**Oryza sativa LOC_Os03g04750 60S ribosomal protein L21, putative, expressed**

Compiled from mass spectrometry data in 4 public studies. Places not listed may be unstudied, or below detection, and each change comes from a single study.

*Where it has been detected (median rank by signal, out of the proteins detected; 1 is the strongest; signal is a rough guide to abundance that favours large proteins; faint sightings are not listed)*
* cultured cells; #140 of 1900 (1 study)
* leaf; #390 of 2900 (3 studies, 310 to 7100)
* leaf (Oryza sativa with Magnaporthe oryzae); #710 of 2300 (1 study)